Title: Whole-cell proteome of the human ES2 ovarian cancer cell line [1-254 of 4828]

ES2 is a human ovarian cancer cell line that this study classed as low-grade serous carcinoma, although other sources describe it as clear cell. The cells were grown in McCoy's 5A medium with fetal bovine serum. Whole-cell lysates were digested with trypsin and analysed by label-free data-independent acquisition mass spectrometry, as one line in a nine-line ovarian cancer panel.

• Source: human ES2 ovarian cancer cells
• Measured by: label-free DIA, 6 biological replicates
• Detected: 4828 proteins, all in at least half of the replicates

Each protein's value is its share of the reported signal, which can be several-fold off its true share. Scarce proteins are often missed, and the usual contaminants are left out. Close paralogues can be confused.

• H2AX | 5.2%
• EEF1A2 | 2.3%
• POTEF/ACTB/ACTG1/… | 2.3%
• H4C1 | 2.1%
• ACTB/ACTG1 | 1.7%
• VIM | 1.4%
• HSP90AB1 | 1.3%
• GAPDH | 1%
• PFN1 | 0.94%
• HSPA8 | 0.89%
• LDHA | 0.83%
• H1-4/H1-3/H1-2 | 0.8%
• H1-5 | 0.76%
• LDHB | 0.65%
• ANXA2 | 0.62%
• H2BC12/H2BC12L/H2BC5/… | 0.58%
• RPSA | 0.57%
• EEF1A1 | 0.57%
• PPIA | 0.56%
• PKM | 0.53%
• HSPE1 | 0.49%
• RPS27A | 0.41%
• HNRNPA2B1 | 0.39%
• ENO1 | 0.35%
• TUBA1C | 0.32%
• ANXA5 | 0.3%
• RPS25 | 0.3%
• EEF2 | 0.3%
• FAU | 0.29%
• HNRNPA1 | 0.29%
• TUBB4A/TUBB/TUBB4B/… | 0.28%
• TUBB | 0.27%
• RPL27A | 0.27%
• PRDX1 | 0.26%
• CFL1 | 0.25%
• RPL26/RPL26L1 | 0.24%
• PRDX6 | 0.23%
• RPS18 | 0.23%
• EEF1D | 0.23%
• NCL | 0.23%
• RACK1 | 0.23%
• EEF1B2 | 0.22%
• RPS19 | 0.22%
• HSP90AA1 | 0.22%
• RPS16 | 0.22%
• ALDOA | 0.22%
• HSPD1 | 0.22%
• YWHAZ | 0.21%
• TXN | 0.21%
• EEF1G | 0.21%
• RPS14 | 0.21%
• STIP1 | 0.21%
• HNRNPC | 0.2%
• RAN | 0.2%
• EPPK1 | 0.19%
• LGALS1 | 0.19%
• H2BC26 | 0.19%
• NME1/NME2 | 0.19%
• TUBA4A/TUBA1C | 0.18%
• RPS9 | 0.18%
• TPI1 | 0.18%
• HSPA9 | 0.18%
• TGM2 | 0.18%
• RPS6 | 0.18%
• ATP5F1B | 0.18%
• SRSF3 | 0.17%
• RPL6 | 0.17%
• RPL13A | 0.17%
• CLIC1 | 0.17%
• LRRC59 | 0.17%
• RPL13 | 0.16%
• GSTO1 | 0.16%
• RTN4 | 0.16%
• MIF | 0.16%
• RPL7A | 0.16%
• PTMA | 0.16%
• VPS35 | 0.16%
• SERPINB2 | 0.16%
• RPS15A | 0.16%
• RPL4 | 0.15%
• ACTA1 | 0.15%
• NPM1 | 0.15%
• HMGA1 | 0.15%
• RPL23 | 0.15%
• FKBP1A | 0.15%
• CCT8 | 0.15%
• PABPC1 | 0.15%
• EIF4A1 | 0.15%
• RPS4X | 0.15%
• RPL7 | 0.15%
• RPS3 | 0.15%
• SLC25A3 | 0.14%
• RPL30 | 0.14%
• RPS7 | 0.14%
• RPL15 | 0.14%
• H2AC20/H2AC18 | 0.13%
• RPS2 | 0.13%
• EIF5A | 0.12%
• RPS12 | 0.12%
• TAGLN2 | 0.12%
• ATP5F1A | 0.12%
• VCP | 0.12%
• HSPA5 | 0.12%
• PA2G4 | 0.12%
• RPLP0 | 0.12%
• RPL18 | 0.12%
• PGK1 | 0.12%
• ANXA1 | 0.12%
• FLNC | 0.11%
• RPL3 | 0.11%
• HNRNPK | 0.11%
• PTGES3 | 0.11%
• RPS3A | 0.11%
• RPS21 | 0.11%
• HNRNPD | 0.11%
• UAP1 | 0.11%
• RPL23A | 0.11%
• RPL17 | 0.11%
• TOMM34 | 0.11%
• CCT3 | 0.11%
• DDX39A/DDX39B | 0.11%
• RPS13 | 0.11%
• HNRNPU | 0.1%
• FBL | 0.1%
• HSP90B1 | 0.1%
• RPL8 | 0.1%
• CALR | 0.099%
• ACSL3 | 0.098%
• STMN1 | 0.097%
• RBBP4/RBBP7 | 0.095%
• MYOF | 0.095%
• ECI2 | 0.095%
• RAC2/RAC3/RAC1 | 0.094%
• CCT6A | 0.093%
• RPS8 | 0.092%
• HNRNPDL | 0.091%
• RPL14 | 0.09%
• CAPN2 | 0.09%
• RPL27 | 0.089%
• CACYBP | 0.089%
• UBE2N | 0.089%
• XRCC5 | 0.088%
• PDIA3 | 0.087%
• ARPC4 | 0.087%
• RPL9 | 0.087%
• RPL34 | 0.086%
• HSPB1 | 0.086%
• PPA1 | 0.086%
• PHB1 | 0.085%
• GSTP1 | 0.085%
• NME2 | 0.085%
• RPL24 | 0.085%
• H3-7 | 0.084%
• RPL18A | 0.084%
• MAP4 | 0.083%
• MDH2 | 0.083%
• RAB7A | 0.082%
• AHCY | 0.081%
• PPIB | 0.081%
• RPL38 | 0.081%
• HNRNPM | 0.081%
• RPL19 | 0.08%
• BANF1 | 0.079%
• RPL5 | 0.079%
• CLTC | 0.078%
• RPS11 | 0.078%
• RPS17 | 0.078%
• YBX1 | 0.078%
• RPS28 | 0.078%
• EIF2S3 | 0.077%
• CMPK1 | 0.077%
• NSD2 | 0.075%
• VDAC2 | 0.075%
• CCT2 | 0.075%
• CLPP | 0.075%
• MSN | 0.075%
• ARHGDIA | 0.074%
• PCBP1 | 0.074%
• DHX9 | 0.074%
• PEBP1 | 0.073%
• RPL10 | 0.073%
• TCP1 | 0.073%
• PRDX3 | 0.073%
• CCT4 | 0.073%
• RPL21 | 0.072%
• UBE2V1 | 0.072%
• SUB1 | 0.072%
• ADK | 0.072%
• SNU13 | 0.072%
• ILF2 | 0.071%
• NUDT5 | 0.07%
• SNRPD3 | 0.07%
• FLNA | 0.07%
• RPL11 | 0.07%
• CTTN | 0.069%
• PSMC1 | 0.069%
• UBA1 | 0.068%
• OLA1 | 0.068%
• UCHL1 | 0.068%
• PCNA | 0.068%
• WDR1 | 0.067%
• RPL22 | 0.067%
• RPS5 | 0.067%
• RAP1B/RAP1A | 0.067%
• RPS26 | 0.067%
• SFPQ | 0.066%
• TRIM28 | 0.066%
• FABP5 | 0.066%
• TKT | 0.066%
• NAP1L1 | 0.066%
• RPS23 | 0.065%
• PFN2 | 0.065%
• AHNAK | 0.065%
• PRDX5 | 0.065%
• RPL10A | 0.065%
• SRSF7 | 0.065%
• DDX21 | 0.065%
• TIMM23 | 0.065%
• PCBP2 | 0.065%
• PPA2 | 0.065%
• RPL31 | 0.064%
• PRKDC | 0.064%
• VAT1 | 0.063%
• USP14 | 0.063%
• SOD1 | 0.063%
• TNPO1 | 0.063%
• EIF6 | 0.062%
• H2AZ1/H2AZ2 | 0.062%
• KRT18 | 0.062%
• P4HB | 0.062%
• TPD52L2 | 0.062%
• SLC35B2 | 0.062%
• VCL | 0.061%
• MYH9 | 0.061%
• TFRC | 0.061%
• CCT5 | 0.06%
• SYNCRIP | 0.06%
• RPS27/RPS27L | 0.06%
• ACTL6B/ACTL6A | 0.059%
• ATIC | 0.059%
• XRCC6 | 0.059%
• PHB2 | 0.059%
• ALPP | 0.059%, detected in 4 of 6
• DDX5 | 0.059%
• CAVIN1 | 0.058%
• HNRNPA3 | 0.058%
• DDOST | 0.058%
• AP1B1 | 0.058%
• CSE1L | 0.057%
• GDI2 | 0.057%
• SSRP1 | 0.057%
• HSPA1A/HSPA1B | 0.057%
• ERH | 0.057%
• PPP2CB/PPP2CA | 0.056%

Vimentin is among the most abundant proteins, and keratins do not appear near the top, which points to a mesenchymal-like phenotype. Annexins A2 and A5 and cofilin are also prominent. Plasminogen activator inhibitor 1 (SERPINE1) is detected further down.